# Danio rerio nup107 – Nuclear pore complex protein

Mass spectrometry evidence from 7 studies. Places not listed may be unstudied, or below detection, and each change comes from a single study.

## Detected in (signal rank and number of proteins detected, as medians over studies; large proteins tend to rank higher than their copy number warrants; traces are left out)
sperm — no. 950 of 4700 (1 study)
embryo — no. 1400 of 3800 (1 study)
gastrointestinal tract — no. 1100 of 1700 (1 study)
PAC2 cells — no. 2700 of 6400 (1 study)
larval trunk — no. 2900 of 6800 (1 study)
atrium — no. 2900 of 5300 (1 study)
ventricle — no. 3200 of 5000 (1 study)
liver — no. 3300 of 5200 (1 study)